**Protein composition of dragline silk from the orb-weaver spider Trichonephila clavipes**

Dragline silk is the safety line and web frame thread of orb-weaving spiders, spun from the major ampullate gland. It is built mainly from large repetitive proteins called spidroins, together with smaller non-spidroin spider silk-constituting elements (SpiCE). Here, silk collected from Trichonephila clavipes was digested and its proteins identified by mass spectrometry against the species' gene set. Unlike the classic account of dragline silk as mainly MaSp1 and MaSp2, the most abundant proteins here were MaSp3 spidroins.

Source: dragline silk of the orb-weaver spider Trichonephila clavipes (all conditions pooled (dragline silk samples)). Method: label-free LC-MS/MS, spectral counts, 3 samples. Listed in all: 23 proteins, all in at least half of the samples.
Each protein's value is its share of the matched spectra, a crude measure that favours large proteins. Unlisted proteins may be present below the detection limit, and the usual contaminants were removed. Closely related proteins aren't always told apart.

rank	symbol	accession	protein_name	amount (%)
1	MaSp3B1	A0A8X6WL15	Major ampullate spidroin 3B variant 1	38
2	MaSp3B3	A0A8X6WIM3	Major ampullate spidroin 3B variant 3	37
3	MaSp3B2	A0A8X7BMF5	Major ampullate spidroin 3B variant 2	7.9
4	SpiCE-NMi1	A0A8X6WI55	Spider silk-constituting element SpiCE-NMi1	3.6
5	MaSp3C1	A0A8X7BMM6	Major ampullate spidroin 3C variant 1	3.4
6	TNCV_844401	A0A8X7BKM8	Uncharacterized protein	2.3
7	TNCV_844411	A0A8X7BLG6	Uncharacterized protein	2.1
8	AcSp1A1	A0A8X6WHC4	Aciniform spidroin 1A variant 1	1.5
9	MaSp1A3	A0A8X7BJJ3	Major ampullate spidroin 1A variant 3	1.1
10	SpiCE-NMa1	A0A8X6WFD3	Spider silk-constituting element SpiCE-NMa1	0.87
11	MaSp1B1	A0A8X6WIH2	Major ampullate spidroin 1B variant 1	0.46
12	MaSp1A1	A0A8X7BKT2	Major ampullate spidroin 1A variant 1	0.18
13	SpiCE-NMa2A1	A0A8X7BKB1	Spider silk-constituting element SpiCE-NMa2A2	0.18
14	MiSp1A2	A0A8X6WFT4	Mijor ampullate spidroin 1A variant 2	0.13
15	NCL1_21800	A0A8X6WFI7	Uncharacterized protein	0.11
16	Spidroin2A1	A0A8X7BKE3	Spidroin 2A variant 1	0.1
17	TNCV_4989841	A0A8X7BHG1	TIL domain-containing protein	0.089
18	TNCV_2227031	A0A8X6WFH4	Uncharacterized protein	0.065
19	SpiCE-NMa4	A0A8X7BL84	Spider silk-constituting element SpiCE-NMa4	0.059
20	NCL1_62680	A0A8X6SRR1	Uncharacterized protein	0.056
21	Spidroin2B1	A0A8X7BL56	Spidroin 2B variant 1	0.045
22	TNCV_4989861	A0A8X7BIB4	TIL domain-containing protein	0.039
23	MaSp2A1	A0A8X7BKN0	Major ampullate spidroin 2A variant 1	0.038

Values are shares of total spectral counts, not absolute amounts. Major ampullate spidroin 3 variants lead the list, followed by SpiCE proteins and several uncharacterized proteins. The classic dragline components MaSp1 and MaSp2 rank lower, which may partly reflect their highly repetitive sequences giving few distinguishable peptides when spectra are counted. Aciniform and minor ampullate spidroins appear at low levels and may come from other silk types present in the collected thread.